Title: PHLDB2, PH domain-containing protein, Gallus gallus [E1C7W8]

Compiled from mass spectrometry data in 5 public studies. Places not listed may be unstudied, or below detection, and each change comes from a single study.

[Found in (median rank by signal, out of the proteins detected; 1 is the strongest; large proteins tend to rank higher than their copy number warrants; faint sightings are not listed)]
embryonic fibroblasts: rank 1300 of 2300 (1 study)
bursa of Fabricius (Gallus gallus with Reticuloendotheliosis virus): rank 3200 of 5600 (1 study)
chondrogenic micromass culture: rank 3500 of 5900 (1 study)
liver: rank 3300 of 5300 (1 study)

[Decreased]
chondrogenic micromass cultures from chicken embryonic limb bud chondroprogenitor cells; day 15 vs day 1 of chondrogenic culture: 2.1× (n=3)

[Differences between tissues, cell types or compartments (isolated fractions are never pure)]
Gallus gallus embryo cells; migrasomes (collagen) vs cell body: 2× higher (n=3)